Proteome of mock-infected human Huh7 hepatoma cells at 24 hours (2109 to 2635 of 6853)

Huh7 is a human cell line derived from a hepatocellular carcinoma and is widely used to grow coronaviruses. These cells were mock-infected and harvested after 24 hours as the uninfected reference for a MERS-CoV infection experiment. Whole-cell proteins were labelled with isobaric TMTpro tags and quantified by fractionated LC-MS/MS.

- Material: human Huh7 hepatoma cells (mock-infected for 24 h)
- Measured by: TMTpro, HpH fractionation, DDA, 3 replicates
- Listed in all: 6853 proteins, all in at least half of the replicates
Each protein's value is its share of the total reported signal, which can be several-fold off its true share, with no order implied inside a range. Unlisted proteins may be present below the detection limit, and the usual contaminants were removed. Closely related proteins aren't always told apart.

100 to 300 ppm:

| Gene | Protein |
| --- | --- |
| ACAD10 | Acyl-CoA dehydrogenase family member 10 |
| ACOT13 | Acyl-coenzyme A thioesterase 13 |
| AGRN | Agrin |
| ALG1 | Chitobiosyldiphosphodolichol beta-mannosyltransferase |
| ARFGAP3 | ADP-ribosylation factor GTPase-activating protein 3 |
| B2M | Beta-2-microglobulin |
| BAG3 | BAG family molecular chaperone regulator 3 |
| BCAT1 | Branched-chain-amino-acid aminotransferase, cytosolic |
| BLTP3B | Bridge-like lipid transfer protein family member 3B |
| CELF1 | CUGBP Elav-like family member 1 |
| CES1 | Liver carboxylesterase 1 |
| CFL2 | Cofilin-2 |
| CHTOP | Chromatin target of PRMT1 protein |
| CLPTM1L | Lipid scramblase CLPTM1L |
| CMAS | N-acylneuraminate cytidylyltransferase |
| COA7 | Cytochrome c oxidase assembly factor 7 |
| COG4 | Conserved oligomeric Golgi complex subunit 4 |
| CUL5 | Cullin-5 |
| DOCK4 | Dedicator of cytokinesis protein 4 |
| DRG2 | Developmentally-regulated GTP-binding protein 2 |
| ERAL1 | GTPase Era, mitochondrial |
| ERGIC3 | Endoplasmic reticulum-Golgi intermediate compartment protein 3 |
| EXOSC2 | Exosome complex component RRP4 |
| FAM162A | Protein FAM162A |
| FUNDC2 | FUN14 domain-containing protein 2 |
| H2BC26 | Histone H2B type 3-B |
| KDM5C | Lysine-specific demethylase 5C |
| KIFBP | KIF-binding protein |
| MGA | MAX gene-associated protein |
| MMP14 | Matrix metalloproteinase-14 |
| MRPL13 | Large ribosomal subunit protein uL13m |
| MRPL19 | Large ribosomal subunit protein bL19m |
| MTPAP | Poly(A) RNA polymerase, mitochondrial |
| NSD3 | Histone-lysine N-methyltransferase NSD3 |
| NT5E | 5'-nucleotidase |
| ORC4 | Origin recognition complex subunit 4 |
| OSBPL9 | Oxysterol-binding protein-related protein 9 |
| PAIP1 | Polyadenylate-binding protein-interacting protein 1 |
| PAK1IP1 | p21-activated protein kinase-interacting protein 1 |
| PFDN2 | Prefoldin subunit 2 |
| PHF6 | PHD finger protein 6 |
| PIK3C2A | Phosphatidylinositol 4-phosphate 3-kinase C2 domain-containing subunit alpha |
| PLXNB1 | Plexin-B1 |
| POFUT2 | GDP-fucose protein O-fucosyltransferase 2 |
| POGLUT3 | Protein O-glucosyltransferase 3 |
| PROS1 | Vitamin K-dependent protein S |
| RAB5IF | GEL complex subunit OPTI |
| RNH1 | Ribonuclease inhibitor |
| ROBO1 | Roundabout homolog 1 |
| RPF2 | Ribosome production factor 2 homolog |
| RPL37 | Large ribosomal subunit protein eL37 |
| SCYL2 | SCY1-like protein 2 |
| SERPINB9 | Serpin B9 |
| SH3KBP1 | SH3 domain-containing kinase-binding protein 1 |
| SRSF2 | Serine/arginine-rich splicing factor 2 |
| STBD1 | Starch-binding domain-containing protein 1 |
| STXBP3 | Syntaxin-binding protein 3 |
| TAF6 | Transcription initiation factor TFIID subunit 6 |
| TASOR | Protein TASOR |
| TATDN1 | Deoxyribonuclease TATDN1 |
| TBCB | Tubulin-folding cofactor B |
| TERF2IP | Telomeric repeat-binding factor 2-interacting protein 1 |
| THOC6 | THO complex subunit 6 |
| TUBB6 | Tubulin beta-6 chain |
| TUBGCP2 | Gamma-tubulin complex component 2 |
| TYW1 | S-adenosyl-L-methionine-dependent tRNA 4-demethylwyosine synthase TYW1 |
| UCHL3 | Ubiquitin carboxyl-terminal hydrolase isozyme L3 |
| USP36 | Ubiquitin carboxyl-terminal hydrolase 36 |
| UTP18 | U3 small nucleolar RNA-associated protein 18 homolog |
| WIZ | Protein Wiz |
| WNK1 | Serine/threonine-protein kinase WNK1 |
| XPC | DNA repair protein complementing XP-C cells |
| ZNF281 | Zinc finger protein 281 |

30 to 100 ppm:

| Gene | Protein name |
| --- | --- |
| ABCC2 | ATP-binding cassette sub-family C member 2 |
| ACOT7 | Cytosolic acyl coenzyme A thioester hydrolase |
| ACSL5 | Long-chain-fatty-acid--CoA ligase 5 |
| ADAM10 | Disintegrin and metalloproteinase domain-containing protein 10 |
| ADI1 | Acireductone dioxygenase |
| ADPRS | ADP-ribosylhydrolase ARH3 |
| ADRM1 | Proteasomal ubiquitin receptor ADRM1 |
| AFG2A | ATPase family gene 2 protein homolog A |
| AGPAT2 | 1-acyl-sn-glycerol-3-phosphate acyltransferase beta |
| AIFM2 | Ferroptosis suppressor protein 1 |
| AKAP8 | A-kinase anchor protein 8 |
| AKAP8L | A-kinase anchor protein 8-like |
| AKR7A2 | Aflatoxin B1 aldehyde reductase member 2 |
| AKT2 | RAC-beta serine/threonine-protein kinase |
| ALAS1 | 5-aminolevulinate synthase, non-specific, mitochondrial |
| ALKBH5 | RNA demethylase ALKBH5 |
| ANAPC1 | Anaphase-promoting complex subunit 1 |
| ANK3 | Ankyrin-3 |
| ANKHD1 | Ankyrin repeat and KH domain-containing protein 1 |
| AP1S1 | AP-1 complex subunit sigma-1A |
| APLP2 | Amyloid beta precursor like protein 2 |
| ARFGAP2 | ADP-ribosylation factor GTPase-activating protein 2 |
| ARHGAP18 | Rho GTPase-activating protein 18 |
| ARHGEF10L | Rho guanine nucleotide exchange factor 10-like protein |
| ARIH1 | E3 ubiquitin-protein ligase ARIH1 |
| ARL1 | ADP-ribosylation factor-like protein 1 |
| ARSB | Arylsulfatase B |
| ARSL | Arylsulfatase L |
| ASAH1 | Acid ceramidase |
| ASCC2 | Activating signal cointegrator 1 complex subunit 2 |
| ATL2 | Atlastin-2 |
| ATP6AP1 | V-type proton ATPase subunit S1 |
| ATPAF1 | ATP synthase mitochondrial F1 complex assembly factor 1 |
| ATRN | Attractin |
| ATXN10 | Ataxin-10 |
| BAZ1A | Bromodomain adjacent to zinc finger domain protein 1A |
| BCAS2 | Pre-mRNA-splicing factor SPF27 |
| BCKDHA | 2-oxoisovalerate dehydrogenase subunit alpha, mitochondrial |
| BCL2L13 | Bcl-2-like protein 13 |
| BCR | Breakpoint cluster region protein |
| BPNT2 | Golgi-resident adenosine 3',5'-bisphosphate 3'-phosphatase |
| BPTF | Nucleosome-remodeling factor subunit BPTF |
| BROX | BRO1 domain-containing protein BROX |
| C11orf98 | Uncharacterized protein C11orf98 |
| C2 | Complement C2 |
| CASP6 | Caspase-6 |
| CCDC25 | Coiled-coil domain-containing protein 25 |
| CCDC50 | Coiled-coil domain-containing protein 50 |
| CCDC88A | Girdin |
| CD2BP2 | CD2 antigen cytoplasmic tail-binding protein 2 |
| CD38 | ADP-ribosyl cyclase/cyclic ADP-ribose hydrolase 1 |
| CDC40 | Pre-mRNA-processing factor 17 |
| CDH2 | Cadherin-2 |
| CDK12 | Cyclin-dependent kinase 12 |
| CDK5RAP1 | Mitochondrial tRNA methylthiotransferase CDK5RAP1 |
| CEP55 | Centrosomal protein of 55 kDa |
| CGGBP1 | CGG triplet repeat-binding protein 1 |
| CHAF1A | Chromatin assembly factor 1 subunit A |
| CHAF1B | Chromatin assembly factor 1 subunit B |
| CHD1 | Chromodomain-helicase-DNA-binding protein 1 |
| CHDH | Choline dehydrogenase, mitochondrial |
| CHID1 | Chitinase domain-containing protein 1 |
| CHST13 | Carbohydrate sulfotransferase 13 |
| CISD1 | CDGSH iron-sulfur domain-containing protein 1 |
| CISD2 | CDGSH iron-sulfur domain-containing protein 2 |
| CLTB | Clathrin light chain B |
| CMTR1 | Cap-specific mRNA (nucleoside-2'-O-)-methyltransferase 1 |
| CNNM3 | Metal transporter CNNM3 |
| COASY | Bifunctional coenzyme A synthase |
| COG5 | Conserved oligomeric Golgi complex subunit 5 |
| COG7 | Conserved oligomeric Golgi complex subunit 7 |
| COG8 | Conserved oligomeric Golgi complex subunit 8 |
| COPG2 | Coatomer subunit gamma-2 |
| COPS5 | COP9 signalosome complex subunit 5 |
| CORO2A | Coronin-2A |
| COX6B1 | Cytochrome c oxidase subunit 6B1 |
| CP | Ceruloplasmin |
| CPM | Carboxypeptidase M |
| CPVL | Probable serine carboxypeptidase CPVL |
| CSK | Tyrosine-protein kinase CSK |
| CSNK1A1 | Casein kinase I isoform alpha |
| CSNK2A2 | Casein kinase II subunit alpha' |
| CSNK2B | Casein kinase II subunit beta |
| CSTB | Cystatin-B |
| CSTF1 | Cleavage stimulation factor subunit 1 |
| CTSC | Dipeptidyl peptidase 1 |
| CWC15 | Spliceosome-associated protein CWC15 homolog |
| CWC22 | Pre-mRNA-splicing factor CWC22 homolog |
| CWF19L1 | CWF19-like protein 1 |
| CYBA | Cytochrome b-245 light chain |
| CYRIB | CYFIP-related Rac1 interactor B |
| CZIB | CXXC motif containing zinc binding protein |
| DBR1 | Lariat debranching enzyme |
| DCAF1 | DDB1- and CUL4-associated factor 1 |
| DCUN1D5 | DCN1-like protein 5 |
| DDX19A | ATP-dependent RNA helicase DDX19A |
| DDX39A | ATP-dependent RNA helicase DDX39A |
| DECR2 | Peroxisomal 2,4-dienoyl-CoA reductase [(3E)-enoyl-CoA-producing] |
| DHFR | Dihydrofolate reductase |
| DHODH | Dihydroorotate dehydrogenase (quinone), mitochondrial |
| DHTKD1 | 2-oxoadipate dehydrogenase complex component E1 |
| DHX36 | ATP-dependent DNA/RNA helicase DHX36 |
| DIMT1 | Dimethyladenosine transferase |
| DNAAF5 | Dynein axonemal assembly factor 5 |
| DNAJC2 | DnaJ homolog subfamily C member 2 |
| DNM2 | Dynamin-2 |
| DPF2 | Zinc finger protein ubi-d4 |
| DPP9 | Dipeptidyl peptidase 9 |
| DSTN | Destrin |
| ECHDC1 | Ethylmalonyl-CoA decarboxylase |
| ECHDC3 | Enoyl-CoA hydratase domain-containing protein 3, mitochondrial |
| EDEM3 | ER degradation-enhancing alpha-mannosidase-like protein 3 |
| EHMT1 | Histone-lysine N-methyltransferase EHMT1 |
| EHMT2 | Histone-lysine N-methyltransferase EHMT2 |
| EIF1 | Eukaryotic translation initiation factor 1 |
| EIF2AK2 | Interferon-induced, double-stranded RNA-activated protein kinase |
| EIF3K | Eukaryotic translation initiation factor 3 subunit K |
| ELOC | Elongin-C |
| ELP3 | Elongator complex protein 3 |
| EMC8 | ER membrane protein complex subunit 8 |
| EMG1 | Ribosomal RNA small subunit methyltransferase NEP1 |
| EPS8L2 | Epidermal growth factor receptor kinase substrate 8-like protein 2 |
| ERLEC1 | Endoplasmic reticulum lectin 1 |
| EXOC1 | Exocyst complex component 1 |
| EXOC3 | Exocyst complex component 3 |
| EXOC5 | Exocyst complex component 5 |
| EXOC8 | Exocyst complex component 8 |
| EXOSC6 | Exosome complex component MTR3 |
| FAF1 | FAS-associated factor 1 |
| FAH | Fumarylacetoacetase |
| FAM114A1 | Protein NOXP20 |
| FAM50A | Protein FAM50A |
| FAM91A1 | Protein FAM91A1 |
| FAM98B | Protein FAM98B |
| FASTKD2 | FAST kinase domain-containing protein 2, mitochondrial |
| FBXO2 | F-box only protein 2 |
| FECH | Ferrochelatase, mitochondrial |
| FGL1 | Fibrinogen-like protein 1 |
| FKBP15 | FK506-binding protein 15 |
| FKBP8 | Peptidyl-prolyl cis-trans isomerase FKBP8 |
| FLRT3 | Leucine-rich repeat transmembrane protein FLRT3 |
| FMNL2 | Formin-like protein 2 |
| FMR1 | Fragile X messenger ribonucleoprotein 1 |
| FOXK1 | Forkhead box protein K1 |
| FOXRED1 | FAD-dependent oxidoreductase domain-containing protein 1 |
| FRK | Tyrosine-protein kinase FRK |
| GALK1 | Galactokinase |
| GALNT7 | N-acetylgalactosaminyltransferase 7 |
| GAMT | Guanidinoacetate N-methyltransferase |
| GBE1 | 1,4-alpha-glucan-branching enzyme |
| GCC1 | GRIP and coiled-coil domain-containing protein 1 |
| GCSH | Glycine cleavage system H protein, mitochondrial |
| GDPD1 | Lysophospholipase D GDPD1 |
| GGCT | Gamma-glutamylcyclotransferase |
| GMFB | Glia maturation factor beta |
| GMPPA | Mannose-1-phosphate guanylyltransferase regulatory subunit alpha |
| GNE | Bifunctional UDP-N-acetylglucosamine 2-epimerase/N-acetylmannosamine kinase |
| GNL1 | Guanine nucleotide-binding protein-like 1 |
| GNL3L | Guanine nucleotide-binding protein-like 3-like protein |
| GOLGA7 | Golgin subfamily A member 7 |
| GOLPH3 | Golgi phosphoprotein 3 |
| GPRC5C | G-protein coupled receptor family C group 5 member C |
| GRK2 | Beta-adrenergic receptor kinase 1 |
| GRWD1 | Glutamate-rich WD repeat-containing protein 1 |
| GSPT1 | Eukaryotic peptide chain release factor GTP-binding subunit ERF3A |
| GTF2E2 | Transcription initiation factor IIE subunit beta |
| GTF2F1 | General transcription factor IIF subunit 1 |
| GTF2H4 | General transcription factor IIH subunit 4 |
| GTF3C2 | General transcription factor 3C polypeptide 2 |
| GTF3C5 | General transcription factor 3C polypeptide 5 |
| HAT1 | Histone acetyltransferase type B catalytic subunit |
| HDAC2 | Histone deacetylase 2 |
| HDHD3 | Haloacid dehalogenase-like hydrolase domain-containing protein 3 |
| HEATR5A | HEAT repeat-containing protein 5A |
| HEBP2 | Heme-binding protein 2 |
| HERC2 | E3 ubiquitin-protein ligase HERC2 |
| HEXIM1 | Protein HEXIM1 |
| HGS | Hepatocyte growth factor-regulated tyrosine kinase substrate |
| HIBADH | 3-hydroxyisobutyrate dehydrogenase, mitochondrial |
| HINT2 | Adenosine 5'-monophosphoramidase HINT2 |
| HMGCS2 | Hydroxymethylglutaryl-CoA synthase, mitochondrial |
| HNRNPH2 | Heterogeneous nuclear ribonucleoprotein H2 |
| HNRNPLL | Heterogeneous nuclear ribonucleoprotein L-like |
| HS2ST1 | Heparan sulfate 2-O-sulfotransferase 1 |
| HSD17B7 | 3-keto-steroid reductase/17-beta-hydroxysteroid dehydrogenase 7 |
| HSDL1 | Inactive hydroxysteroid dehydrogenase-like protein 1 |
| IDH3G | Isocitrate dehydrogenase [NAD] subunit gamma, mitochondrial |
| IL1RAP | Interleukin-1 receptor accessory protein |
| ILKAP | Integrin-linked kinase-associated serine/threonine phosphatase 2C |
| IMPA1 | Inositol monophosphatase 1 |
| IMPDH1 | Inosine-5'-monophosphate dehydrogenase 1 |
| INF2 | Inverted formin-2 |
| INTS3 | Integrator complex subunit 3 |
| INTS6 | Integrator complex subunit 6 |
| IPO4 | Importin-4 |
| IQGAP3 | Ras GTPase-activating-like protein IQGAP3 |
| IQSEC1 | IQ motif and SEC7 domain-containing protein 1 |
| ISCU | Iron-sulfur cluster assembly enzyme ISCU |
| ISY1 | Pre-mRNA-splicing factor ISY1 homolog |
| ITGB5 | Integrin beta-5 |
| ITPA | Inosine triphosphate pyrophosphatase |
| IWS1 | Protein IWS1 homolog |
| JPT2 | Jupiter microtubule associated homolog 2 |
| KIAA1671 | Uncharacterized protein KIAA1671 |
| KIF15 | Kinesin-like protein KIF15 |
| KMT2D | Histone-lysine N-methyltransferase 2D |
| KNOP1 | Lysine-rich nucleolar protein 1 |
| KNTC1 | Kinetochore-associated protein 1 |
| KPNA1 | Importin subunit alpha-5 |
| KRI1 | Protein KRI1 homolog |
| LAD1 | Ladinin-1 |
| LAMP2 | Lysosome-associated membrane glycoprotein 2 |
| LARP4B | La-related protein 4B |
| LIN7C | Protein lin-7 homolog C |
| LIPA | Lysosomal acid lipase/cholesteryl ester hydrolase |
| LSG1 | Large subunit GTPase 1 homolog |
| LSM14A | Protein LSM14 homolog A |
| LSR | Lipolysis-stimulated lipoprotein receptor |
| LTN1 | E3 ubiquitin-protein ligase listerin |
| LYRM7 | Complex III assembly factor LYRM7 |
| LZIC | Protein LZIC |
| MAD2L1 | Mitotic spindle assembly checkpoint protein MAD2A |
| MAN1B1 | Endoplasmic reticulum mannosyl-oligosaccharide 1,2-alpha-mannosidase |
| MAP2K2 | Dual specificity mitogen-activated protein kinase kinase 2 |
| MAPKAPK2 | MAP kinase-activated protein kinase 2 |
| MAPRE2 | Microtubule-associated protein RP/EB family member 2 |
| MBD3 | Methyl-CpG-binding domain protein 3 |
| MCCC1 | Methylcrotonoyl-CoA carboxylase subunit alpha, mitochondrial |
| MCMBP | Mini-chromosome maintenance complex-binding protein |
| METTL3 | N(6)-adenosine-methyltransferase catalytic subunit METTL3 |
| MFN1 | Mitofusin-1 |
| MINPP1 | Multiple inositol polyphosphate phosphatase 1 |
| MMAB | Corrinoid adenosyltransferase MMAB |
| MPDZ | Multiple PDZ domain protein |
| MRPL24 | Large ribosomal subunit protein uL24m |
| MRPL40 | Large ribosomal subunit protein mL40 |
| MRPL44 | Large ribosomal subunit protein mL44 |
| MRPS12 | Small ribosomal subunit protein uS12m |
| MRPS16 | Small ribosomal subunit protein bS16m |
| MT-CO2 | Cytochrome c oxidase subunit 2 |
| MTCH1 | Mitochondrial carrier homolog 1 |
| MTHFD2 | Bifunctional methylenetetrahydrofolate dehydrogenase/cyclohydrolase, mitochondrial |
| MTX2 | Metaxin-2 |
| MYL12B | Myosin regulatory light chain 12B |
| MYO1E | Unconventional myosin-Ie |
| NARS2 | Asparaginyl-tRNA synthetase |
| NCAPG2 | Condensin-2 complex subunit G2 |
| NCBP3 | Nuclear cap-binding protein subunit 3 |
| NCSTN | Nicastrin |
| NDRG1 | Protein NDRG1 |
| NDUFA10 | NADH dehydrogenase [ubiquinone] 1 alpha subcomplex subunit 10, mitochondrial |
| NDUFA13 | NADH dehydrogenase [ubiquinone] 1 alpha subcomplex subunit 13 |
| NDUFA2 | NADH dehydrogenase [ubiquinone] 1 alpha subcomplex subunit 2 |
| NDUFC2 | NADH dehydrogenase [ubiquinone] 1 subunit C2 |
| NDUFS6 | NADH dehydrogenase [ubiquinone] iron-sulfur protein 6, mitochondrial |
| NDUFS8 | NADH dehydrogenase [ubiquinone] iron-sulfur protein 8, mitochondrial |
| NDUFV2 | NADH dehydrogenase [ubiquinone] flavoprotein 2, mitochondrial |
| NEK9 | Serine/threonine-protein kinase Nek9 |
| NELFB | Negative elongation factor B |
| NEMF | Ribosome quality control complex subunit NEMF |
| NF1 | Neurofibromin |
| NGDN | Neuroguidin |
| NHLRC2 | NHL repeat-containing protein 2 |
| NHP2 | H/ACA ribonucleoprotein complex subunit 2 |
| NIF3L1 | NIF3-like protein 1 |
| NME2 | Nucleoside diphosphate kinase B |
| NOB1 | RNA-binding protein NOB1 |
| NOL7 | U3 small nucleolar RNA-associated protein NOL7 |
| NOM1 | Nucleolar MIF4G domain-containing protein 1 |
| NSA2 | Ribosome biogenesis protein NSA2 homolog |
| NT5C2 | Cytosolic purine 5'-nucleotidase |
| NUMB | Protein numb homolog |
| NUP37 | Nucleoporin Nup37 |
| NUP58 | Nucleoporin p58/p45 |
| NUSAP1 | Nucleolar and spindle-associated protein 1 |
| ODR4 | Protein odr-4 homolog |
| OGFR | Opioid growth factor receptor |
| ORC3 | Origin recognition complex subunit 3 |
| OXNAD1 | Oxidoreductase NAD-binding domain-containing protein 1 |
| PACSIN3 | Protein kinase C and casein kinase substrate in neurons protein 3 |
| PAH | Phenylalanine-4-hydroxylase |
| PAPSS2 | Bifunctional 3'-phosphoadenosine 5'-phosphosulfate synthase 2 |
| PARD6B | Partitioning defective 6 homolog beta |
| PCCB | Propionyl-CoA carboxylase beta chain, mitochondrial |
| PCSK9 | Proprotein convertase subtilisin/kexin type 9 |
| PELO | Protein pelota homolog |
| PEX1 | Peroxisomal ATPase PEX1 |
| PGRMC2 | Membrane-associated progesterone receptor component 2 |
| PHACTR4 | Phosphatase and actin regulator 4 |
| PHC2 | Polyhomeotic-like protein 2 |
| PIK3R4 | Phosphoinositide 3-kinase regulatory subunit 4 |
| PIN4 | Peptidyl-prolyl cis-trans isomerase NIMA-interacting 4 |
| PIR | Pirin |
| PLBD1 | Phospholipase B-like 1 |
| PLCG1 | 1-phosphatidylinositol 4,5-bisphosphate phosphodiesterase gamma-1 |
| PLS1 | Plastin-1 |
| PNKP | Bifunctional polynucleotide phosphatase/kinase |
| PNO1 | RNA-binding protein PNO1 |
| PNPO | Pyridoxine-5'-phosphate oxidase |
| POGLUT1 | Protein O-glucosyltransferase 1 |
| POGLUT2 | Protein O-glucosyltransferase 2 |
| POGZ | Pogo transposable element with ZNF domain |
| POLR1B | DNA-directed RNA polymerase I subunit RPA2 |
| POLR1C | DNA-directed RNA polymerases I and III subunit RPAC1 |
| POLR1G | DNA-directed RNA polymerase I subunit RPA34 |
| POLR2E | DNA-directed RNA polymerases I, II, and III subunit RPABC1 |
| POLR2H | DNA-directed RNA polymerases I, II, and III subunit RPABC3 |
| POLR3B | DNA-directed RNA polymerase III subunit RPC2 |
| PPCS | Phosphopantothenate--cysteine ligase |
| PPIL2 | RING-type E3 ubiquitin-protein ligase PPIL2 |
| PPIL4 | Peptidyl-prolyl cis-trans isomerase-like 4 |
| PPM1H | Protein phosphatase 1H |
| PPP1R8 | Nuclear inhibitor of protein phosphatase 1 |
| PPP2R1B | Serine/threonine-protein phosphatase 2A 65 kDa regulatory subunit A beta isoform |
| PPP2R2A | Serine/threonine-protein phosphatase 2A 55 kDa regulatory subunit B alpha isoform |
| PRCC | Proline-rich protein PRCC |
| PRIM1 | DNA primase small subunit |
| PRKAA1 | 5'-AMP-activated protein kinase catalytic subunit alpha-1 |
| PRKAG1 | 5'-AMP-activated protein kinase subunit gamma-1 |
| PRKRA | Interferon-inducible double-stranded RNA-dependent protein kinase activator A |
| PRPSAP1 | Phosphoribosyl pyrophosphate synthase-associated protein 1 |
| PRPSAP2 | Phosphoribosyl pyrophosphate synthase-associated protein 2 |
| PSMB6 | Proteasome subunit beta type-6 |
| PTCD1 | Pentatricopeptide repeat-containing protein 1, mitochondrial |
| PTPA | Serine/threonine-protein phosphatase 2A activator |
| PTPN2 | Tyrosine-protein phosphatase non-receptor type 2 |
| PURA | Transcriptional activator protein Pur-alpha |
| PWP1 | Periodic tryptophan protein 1 homolog |
| QKI | KH domain-containing RNA-binding protein QKI |
| QNG1 | Queuosine 5'-phosphate N-glycosylase/hydrolase |
| QSOX2 | Sulfhydryl oxidase 2 |
| RAB11FIP1 | Rab11 family-interacting protein 1 |
| RAB32 | Ras-related protein Rab-32 |
| RAB5A | Ras-related protein Rab-5A |
| RAB5B | Ras-related protein Rab-5B |
| RAC1 | Ras-related C3 botulinum toxin substrate 1 |
| RALGAPA2 | Ral GTPase-activating protein subunit alpha-2 |
| RARS2 | Probable arginine--tRNA ligase, mitochondrial |
| RCL1 | RNA 3'-terminal phosphate cyclase-like protein |
| RDH13 | Retinol dehydrogenase 13 |
| RER1 | Protein RER1 |
| REXO2 | Oligoribonuclease, mitochondrial |
| RHEB | GTP-binding protein Rheb |
| RINT1 | RAD50-interacting protein 1 |
| RIOX2 | Ribosomal oxygenase 2 |
| RP2 | Protein XRP2 |
| RPA2 | Replication protein A 32 kDa subunit |
| RPL36A | Large ribosomal subunit protein eL42 |
| RPL37A | Large ribosomal subunit protein eL43 |
| RPL7L1 | Ribosomal protein uL30-like |
| RPS6KA1 | Ribosomal protein S6 kinase alpha-1 |
| RREB1 | Ras-responsive element-binding protein 1 |
| RRP7A | Ribosomal RNA-processing protein 7 homolog A |
| RRP8 | Ribosomal RNA-processing protein 8 |
| RTF2 | Replication termination factor 2 |
| RUSF1 | RUS family member 1 |
| S100A11 | Protein S100-A11 |
| S100A13 | Protein S100-A13 |
| SAR1A | Small COPII coat GTPase SAR1A |
| SBF1 | Myotubularin-related protein 5 |
| SCAF4 | SR-related and CTD-associated factor 4 |
| SCO2 | Protein SCO2 homolog, mitochondrial |
| SCPEP1 | Retinoid-inducible serine carboxypeptidase |
| SCRN1 | Secernin-1 |
| SDC1 | Syndecan-1 |
| SDF2 | Stromal cell-derived factor 2 |
| SEC14L1 | SEC14-like protein 1 |
| SEC23B | Protein transport protein Sec23B |
| SEC24B | Protein transport protein Sec24B |
| SEPTIN10 | Septin-10 |
| SERPINB6 | Serpin B6 |
| SFN | 14-3-3 protein sigma |
| SKP1 | S-phase kinase-associated protein 1 |
| SLC1A5 | Neutral amino acid transporter B(0) |
| SLC38A10 | Solute carrier family 38 member 10 |
| SLC38A2 | Sodium-coupled neutral amino acid symporter 2 |
| SLC38A3 | Sodium-coupled neutral amino acid transporter 3 |
| SLC4A2 | Anion exchange protein 2 |
| SMAD4 | Mothers against decapentaplegic homolog 4 |
| SMAP | Small acidic protein |
| SMARCB1 | SWI/SNF-related matrix-associated actin-dependent regulator of chromatin subfamily B member 1 |
| SNAP29 | Synaptosomal-associated protein 29 |
| SNRPD3 | Small nuclear ribonucleoprotein Sm D3 |
| SNTB2 | Beta-2-syntrophin |
| SNX4 | Sorting nexin-4 |
| SORBS3 | Vinexin |
| SPCS3 | Signal peptidase complex subunit 3 |
| SPECC1L | Cytospin-A |
| SQOR | Sulfide:quinone oxidoreductase, mitochondrial |
| SQSTM1 | Sequestosome-1 |
| SRM | Spermidine synthase |
| SRP9 | Signal recognition particle 9 kDa protein |
| SRPK1 | SRSF protein kinase 1 |
| SSR1 | Translocon-associated protein subunit alpha |
| STUB1 | E3 ubiquitin-protein ligase CHIP |
| STX12 | Syntaxin-12 |
| STX7 | Syntaxin-7 |
| SUMF2 | Inactive C-alpha-formylglycine-generating enzyme 2 |
| SURF4 | Surfeit locus protein 4 |
| TAF5 | Transcription initiation factor TFIID subunit 5 |
| TBL1XR1 | F-box-like/WD repeat-containing protein TBL1XR1 |
| TCF20 | Transcription factor 20 |
| TEX264 | Testis-expressed protein 264 |
| TFB2M | Dimethyladenosine transferase 2, mitochondrial |
| THNSL1 | Threonine synthase-like 1 |
| THUMPD1 | THUMP domain-containing protein 1 |
| THYN1 | Thymocyte nuclear protein 1 |
| TKFC | Triokinase/FMN cyclase |
| TMA7 | Translation machinery-associated protein 7 |
| TMED4 | Transmembrane emp24 domain-containing protein 4 |
| TMEM126A | Transmembrane protein 126A |
| TMEM135 | Transmembrane protein 135 |
| TMEM30A | Cell cycle control protein 50A |
| TMEM87A | Transmembrane protein 87A |
| TMT1A | Thiol S-methyltransferase TMT1A |
| TMX3 | Protein disulfide-isomerase TMX3 |
| TP53BP2 | Apoptosis-stimulating of p53 protein 2 |
| TPD52 | Tumor protein D52 |
| TPST1 | Protein-tyrosine sulfotransferase 1 |
| TRAPPC3 | Trafficking protein particle complex subunit 3 |
| TRIP11 | Thyroid receptor-interacting protein 11 |
| TRNT1 | CCA tRNA nucleotidyltransferase 1, mitochondrial |
| TSG101 | Tumor susceptibility gene 101 protein |
| TUBA4A | Tubulin alpha-4A chain |
| TUBGCP3 | Gamma-tubulin complex component 3 |
| TXLNG | Gamma-taxilin |
| UAP1L1 | UDP-N-acetylhexosamine pyrophosphorylase-like protein 1 |
| UBE3C | Ubiquitin-protein ligase E3C |
| UBE4A | Ubiquitin conjugation factor E4 A |
| UBE4B | Ubiquitin conjugation factor E4 B |
| UBXN7 | UBX domain-containing protein 7 |
| UCHL5 | Ubiquitin carboxyl-terminal hydrolase isozyme L5 |
| UQCRQ | Cytochrome b-c1 complex subunit 8 |
| USP15 | Ubiquitin carboxyl-terminal hydrolase 15 |
| USP47 | Ubiquitin carboxyl-terminal hydrolase 47 |
| VAC14 | Protein VAC14 homolog |
| VIRMA | Protein virilizer homolog |
| VPS13A | Intermembrane lipid transfer protein VPS13A |
| VPS18 | Vacuolar protein sorting-associated protein 18 homolog |
| VPS33A | Vacuolar protein sorting-associated protein 33A |
| WAPL | Wings apart-like protein homolog |
| WASHC4 | WASH complex subunit 4 |
| WASHC5 | WASH complex subunit 5 |
| WDR26 | WD repeat-containing protein 26 |
| WDR46 | WD repeat-containing protein 46 |
| WDR48 | WD repeat-containing protein 48 |
| YTHDF2 | YTH domain-containing family protein 2 |
| YY1 | Transcriptional repressor protein YY1 |
| ZC3H13 | Zinc finger CCCH domain-containing protein 13 |
| ZC3HC1 | Zinc finger C3HC-type protein 1 |
| ZCCHC3 | Zinc finger CCHC domain-containing protein 3 |
| ZMYM4 | Zinc finger MYM-type protein 4 |
| ZNF787 | Zinc finger protein 787 |
| ZRANB2 | Zinc finger Ran-binding domain-containing protein 2 |